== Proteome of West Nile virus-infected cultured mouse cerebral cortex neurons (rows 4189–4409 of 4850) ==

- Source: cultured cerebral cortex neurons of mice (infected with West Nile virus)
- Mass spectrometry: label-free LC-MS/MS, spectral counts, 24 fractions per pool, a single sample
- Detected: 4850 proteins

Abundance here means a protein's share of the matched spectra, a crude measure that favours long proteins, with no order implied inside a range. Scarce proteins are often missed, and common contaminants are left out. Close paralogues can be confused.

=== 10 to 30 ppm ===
Abhd16a (Phosphatidylserine lipase ABHD16A); Abhd17b (Alpha/beta hydrolase domain-containing protein 17B); Actn2 (Alpha-actinin-2); Agpat5 (1-acyl-sn-glycerol-3-phosphate acyltransferase epsilon); Ahi1 (Jouberin); Akt1s1 (Proline-rich AKT1 substrate 1); Ankrd13a (Ankyrin repeat domain-containing protein 13A); Ap2s1 (AP-2 complex subunit sigma); Arf3 (ADP-ribosylation factor 3); Arhgap17 (Rho GTPase-activating protein 17); Arhgap44 (Rho GTPase-activating protein 44); Arhgef17 (Rho guanine nucleotide exchange factor 17); Arhgef6/Arhgef7 (Rho guanine nucleotide exchange factor 6); Asic1 (Acid-sensing ion channel 1); Atg101 (Autophagy-related protein 101); Atp6v0a2 (V-type proton ATPase 116 kDa subunit a 2); Bhlhe22 (Class E basic helix-loop-helix protein 22); Bmi1 (Polycomb complex protein BMI-1); Bmp2k (BMP-2-inducible protein kinase); Cacna1b (Voltage-dependent N-type calcium channel subunit alpha-1B); Calb1 (Calbindin); Cbs (Cystathionine beta-synthase); Ccdc86 (Coiled-coil domain-containing protein 86); Ccp110 (Centriolar coiled-coil protein of 110 kDa); Ccs (Copper chaperone for superoxide dismutase); Cdk8 (Cyclin-dependent kinase 8); Celf6 (CUGBP Elav-like family member 6); Cgn (Cingulin); Chd7 (Chromodomain-helicase-DNA-binding protein 7); Chd9 (Chromodomain-helicase-DNA-binding protein 9).
Chst2 (Carbohydrate sulfotransferase 2); Chuk (Inhibitor of nuclear factor kappa-B kinase subunit alpha); Ckm (Creatine kinase M-type); Cnpy4 (Protein canopy homolog 4); Cntfr (Ciliary neurotrophic factor receptor subunit alpha); Coq7 (NADPH-dependent 3-demethoxyubiquinone 3-hydroxylase, mitochondrial); Cpeb3 (Cytoplasmic polyadenylation element-binding protein 3); Cpt1a (Carnitine O-palmitoyltransferase 1, liver isoform); Ctdspl2 (CTD small phosphatase-like protein 2); Cuedc1 (CUE domain-containing protein 1); Cyth1 (Cytohesin-1); Dbndd1 (Dysbindin domain-containing protein 1); Dcc (Netrin receptor DCC); Dck (Deoxycytidine kinase); Dgcr8 (Microprocessor complex subunit DGCR8); Dguok (Deoxyguanosine kinase, mitochondrial); Dmtn (Dematin); Dnajb2 (DnaJ homolog subfamily B member 2); Dnajb5 (DnaJ homolog subfamily B member 5); Dtx3 (Probable E3 ubiquitin-protein ligase DTX3); Dusp3 (Dual specificity protein phosphatase 3); Echdc1 (Ethylmalonyl-CoA decarboxylase); Eed (Polycomb protein EED); Eif1 (Eukaryotic translation initiation factor 1); Eno3 (Beta-enolase); Entpd5 (Ectonucleoside triphosphate diphosphohydrolase 5); Epdr1 (Mammalian ependymin-related protein 1); Fahd1 (Oxaloacetate tautomerase FAHD1, mitochondrial); Fbf1 (Fas-binding factor 1); Fem1aa/Fem1al (Protein fem-1 homolog A-A).
Foxj3 (Forkhead box protein J3); Frmd5 (FERM domain-containing protein 5); Fxyd6 (FXYD domain-containing ion transport regulator 6); Gabra3 (Gamma-aminobutyric acid receptor subunit alpha-3); Gde1 (Glycerophosphodiester phosphodiesterase 1); Gdpd5 (Glycerophosphodiester phosphodiesterase domain-containing protein 5); Glrx (Glutaredoxin-1); Gnpda2 (Glucosamine-6-phosphate deaminase 2); Gprasp2 (G-protein coupled receptor-associated sorting protein 2); Grb10 (Growth factor receptor-bound protein 10); Grin1 (Glutamate receptor ionotropic, NMDA 1); Gtf2h3 (General transcription factor IIH subunit 3); H2-K1 (H-2 class I histocompatibility antigen, K-B alpha chain); Hecw2 (E3 ubiquitin-protein ligase HECW2); Hexa (Beta-hexosaminidase subunit alpha); Hspbap1 (HSPB1-associated protein 1); Ift27 (Intraflagellar transport protein 27 homolog); Inppl1 (Phosphatidylinositol 3,4,5-trisphosphate 5-phosphatase 2); Ints15 (Integrator complex subunit 15); Irs2 (Insulin receptor substrate 2); Kansl3 (KAT8 regulatory NSL complex subunit 3); Kctd3/Shkbp1 (BTB/POZ domain-containing protein KCTD3); Kdm2a (Lysine-specific demethylase 2A); Kdm5a (Lysine-specific demethylase 5A); Kdm6a (Lysine-specific demethylase 6A); Kiaa2013 (Uncharacterized protein KIAA2013); Krr1 (KRR1 small subunit processome component homolog); Lingo1 (Leucine-rich repeat and immunoglobulin-like domain-containing nogo receptor-interacting protein 1); Lmf2 (Lipase maturation factor 2); Lrp8 (Low-density lipoprotein receptor-related protein 8).
Lrrc41 (Leucine-rich repeat-containing protein 41); Lrrc49 (Leucine-rich repeat-containing protein 49); Mast2 (Microtubule-associated serine/threonine-protein kinase 2); Mbtd1 (MBT domain-containing protein 1); Mcl1 (Induced myeloid leukemia cell differentiation protein Mcl-1 homolog); Med31 (Mediator of RNA polymerase II transcription subunit 31); Med7 (Mediator of RNA polymerase II transcription subunit 7); Med8 (Mediator of RNA polymerase II transcription subunit 8); Mocs2 (Molybdopterin synthase sulfur carrier subunit); Mpdz (Multiple PDZ domain protein); Mpnd (MPN domain-containing protein); Mrpl30 (Large ribosomal subunit protein uL30m); Mrpl35 (Large ribosomal subunit protein bL35m); Mrpl55 (Large ribosomal subunit protein mL55); Mrps18c (Small ribosomal subunit protein bS18m); Naa16 (N-alpha-acetyltransferase 16, NatA auxiliary subunit); Ncaph2 (Condensin-2 complex subunit H2); Ncoa3 (Nuclear receptor coactivator 3); Ncoa6 (Nuclear receptor coactivator 6); Ndufaf5 (Arginine-hydroxylase NDUFAF5, mitochondrial); Neto2 (Neuropilin and tolloid-like protein 2); Nfatc2ip (NFATC2-interacting protein); Nip7 (60S ribosome subunit biogenesis protein NIP7 homolog); Nkap (NF-kappa-B-activating protein); Nme7 (Nucleoside diphosphate kinase homolog 7); Nob1 (RNA-binding protein NOB1); Noc3l (Nucleolar complex protein 3 homolog); Npm3 (Nucleoplasmin-3); Nptxr (Neuronal pentraxin receptor); Nubpl (Iron-sulfur cluster transfer protein NUBPL).
Oard1 (ADP-ribose glycohydrolase OARD1); Oplah (5-oxoprolinase); Otud5 (OTU domain-containing protein 5); Otulin (Ubiquitin thioesterase otulin); Pacc1 (Proton-activated chloride channel); Pak6 (Serine/threonine-protein kinase PAK 6); Pdcd2 (Programmed cell death protein 2); Phc2 (Polyhomeotic-like protein 2); Phkb (Phosphorylase b kinase regulatory subunit beta); Pi4kb (Phosphatidylinositol 4-kinase beta); Piezo2 (Piezo-type mechanosensitive ion channel component 2); Pigx (GPI alpha-1,4-mannosyltransferase I, stabilizing subunit); Pik3c2a (Phosphatidylinositol 4-phosphate 3-kinase C2 domain-containing subunit alpha); Pisd (Phosphatidylserine decarboxylase proenzyme, mitochondrial); Pithd1 (PITH domain-containing protein 1); Pno1 (RNA-binding protein PNO1); Pola1 (DNA polymerase alpha catalytic subunit); Polr3h (DNA-directed RNA polymerase III subunit RPC8); Pon2 (Serum paraoxonase/arylesterase 2); Ppan (Suppressor of SWI4 1 homolog); Ppp4r3b (Serine/threonine-protein phosphatase 4 regulatory subunit 3B); Prdm8 (PR domain zinc finger protein 8); Prim2 (DNA primase large subunit); Prkrip1 (PRKR-interacting protein 1); Prmt8 (Protein arginine N-methyltransferase 8); Prxl2b (Prostamide/prostaglandin F synthase); Ptbp3 (Polypyrimidine tract-binding protein 3); Ptpro (Receptor-type tyrosine-protein phosphatase O); Pus10 (tRNA pseudouridine synthase Pus10); Q5EBG8 (Uncharacterized protein C1orf50 homolog).
Q8K039 (Uncharacterized protein KIAA1143 homolog); R3hdm2 (R3H domain-containing protein 2); Rabepk (Rab9 effector protein with kelch motifs); Rad54l2 (Helicase ARIP4); Ralb (Ras-related protein Ral-B); Rasa2 (Ras GTPase-activating protein 2); Rbm45 (RNA-binding protein 45); Rcan1 (Calcipressin-1); Rere (Arginine-glutamic acid dipeptide repeats protein); Rhog (Rho-related GTP-binding protein RhoG); Rnaseh2c (Ribonuclease H2 subunit C); Rpusd2 (Pseudouridylate synthase RPUSD2); Rwdd4 (RWD domain-containing protein 4); Scrn2 (Secernin-2); Scube1 (Signal peptide, CUB and EGF-like domain-containing protein 1); Sdf2l1 (Stromal cell-derived factor 2-like protein 1); Sdhc (Succinate dehydrogenase cytochrome b560 subunit, mitochondrial); Selenoh (Selenoprotein H); Sema7a (Semaphorin-7A); Septin8 (Septin-8); Sh2b2 (SH2B adapter protein 2); Slc35f1 (Solute carrier family 35 member F1); Slc6a17 (Sodium-dependent neutral amino acid transporter SLC6A17); Smg5 (Nonsense-mediated mRNA decay factor SMG5); Smg7 (Nonsense-mediated mRNA decay factor SMG7); Snip1 (Smad nuclear-interacting protein 1); Snph (Syntaphilin); Snx18 (Sorting nexin-18); Srebf2 (Sterol regulatory element-binding protein 2); Stk11 (Serine/threonine-protein kinase STK11).
Stx17 (Syntaxin-17); Swap70 (Switch-associated protein 70); Szt2 (KICSTOR complex protein SZT2); Taf1 (Transcription initiation factor TFIID subunit 1); Taf10 (Transcription initiation factor TFIID subunit 10); Taf2 (Transcription initiation factor TFIID subunit 2); Taf6l (TAF6-like RNA polymerase II p300/CBP-associated factor-associated factor 65 kDa subunit 6L); Tarbp2 (RISC-loading complex subunit TARBP2); Tet2 (Methylcytosine dioxygenase TET2); Thoc7 (THO complex subunit 7 homolog); Tmem165 (Putative divalent cation/proton antiporter TMEM165); Tmem214 (Transmembrane protein 214); Tnrc6a (Trinucleotide repeat-containing gene 6A protein); Tp53bp2 (Apoptosis-stimulating of p53 protein 2); Tpd52 (Tumor protein D52); Trappc2 (Trafficking protein particle complex subunit 2); Trim56 (E3 ubiquitin-protein ligase TRIM56); Trim59 (Tripartite motif-containing protein 59); Trp53i11 (Tumor protein p53-inducible protein 11); Trpc4ap (Short transient receptor potential channel 4-associated protein); Trub1 (Pseudouridylate synthase TRUB1); Tsen34 (tRNA-splicing endonuclease subunit Sen34); Tspyl5 (Testis-specific Y-encoded-like protein 5); Tuba8 (Tubulin alpha-8 chain); Ube2r2 (Ubiquitin-conjugating enzyme E2 R2); Ube3b (Ubiquitin-protein ligase E3B); Ugcg (Ceramide glucosyltransferase); Usp12 (Ubiquitin carboxyl-terminal hydrolase 12); Usp38 (Ubiquitin carboxyl-terminal hydrolase 38); Utp25 (U3 small nucleolar RNA-associated protein 25 homolog).
Uxs1 (UDP-glucuronic acid decarboxylase 1); Vars2 (Valine--tRNA ligase, mitochondrial); Xpnpep3 (Xaa-Pro aminopeptidase 3); Zfyve26 (Zinc finger FYVE domain-containing protein 26); Zhx3 (Zinc fingers and homeoboxes protein 3); Zmiz2 (Zinc finger MIZ domain-containing protein 2); Znf106 (Zinc finger protein 106); Znf706 (Zinc finger protein 706); Znhit2 (Zinc finger HIT domain-containing protein 2); Zrsr2-ps1 (U2 small nuclear ribonucleoprotein auxiliary factor 35 kDa subunit-related protein 2-like); Zwilch (Protein zwilch homolog).